# Drosophila melanogaster IP11040p (Dmel\CG18547)

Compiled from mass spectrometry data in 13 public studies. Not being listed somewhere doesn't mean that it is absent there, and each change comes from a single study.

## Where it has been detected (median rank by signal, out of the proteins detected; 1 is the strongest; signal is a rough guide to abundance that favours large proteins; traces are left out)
* midgut	no. 190 of 1400 (3 studies, 87 to 590)
* larva	no. 1100 of 5100 (2 studies, 890 to 1300)
* prepupa	no. 1400 of 6900 (1 study)
* S2R+ cells	no. 1600 of 4200 (1 study)
* flight muscle	no. 1200 of 2200 (1 study)
* head	no. 2000 of 5300 (3 studies, 1600 to 2200)
* testis	no. 3100 of 5700 (1 study)

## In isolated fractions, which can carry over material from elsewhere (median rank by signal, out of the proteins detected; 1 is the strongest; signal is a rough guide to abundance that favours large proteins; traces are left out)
* L2-4 cells, cytoplasm	no. 980 of 3300 (1 study)

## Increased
* RpS3 heterozygous mutant vs wild type — wing imaginal discs of third-instar larvae of Drosophila melanogaster — 7.9x (n=3)

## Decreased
* additional heterozygous Xrp1 M2-73 mutation vs RpS3 heterozygous mutant alone — wing imaginal discs of third-instar larvae of Drosophila melanogaster — 5.9x (n=3)